Cdk5 Cyclin-dependent kinase 5 homolog in Drosophila melanogaster

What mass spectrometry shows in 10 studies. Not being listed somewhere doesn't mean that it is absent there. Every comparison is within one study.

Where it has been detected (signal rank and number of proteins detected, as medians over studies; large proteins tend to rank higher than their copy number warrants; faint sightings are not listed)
  head; #1200 of 5300 (3 studies, 690 to 2000)
  midgut; #1500 of 2400 (1 study)
  S2R+ cells; #2100 of 4200 (1 study)
  preblastoderm embryo extract; #1700 of 2500 (1 study)
  larva; #2800 of 5000 (1 study)
  testis; #3000 of 5700 (1 study)
  prepupa; #3700 of 6900 (1 study)

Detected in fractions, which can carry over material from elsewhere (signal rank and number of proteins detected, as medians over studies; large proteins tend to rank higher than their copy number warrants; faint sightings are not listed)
  S2 cells, lipid droplets; #540 of 4100 (1 study)

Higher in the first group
  P. entomophila infection (16 h) vs uninfected — dissected guts of adult female Drosophila melanogaster — 1.6x (n=5)